== Os07g0663800 (Os07g0663800 protein) in Oryza sativa ==

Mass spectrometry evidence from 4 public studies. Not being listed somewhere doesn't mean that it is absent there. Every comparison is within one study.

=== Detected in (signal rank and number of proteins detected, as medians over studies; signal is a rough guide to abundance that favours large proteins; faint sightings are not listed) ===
- seedling | rank 710 of 4200 (1 study)
- leaf | rank 2000 of 7000 (2 studies, 1500 to 2600)
- shoot (Oryza sativa with Rhizoctonia solani) | rank 2900 of 4300 (1 study)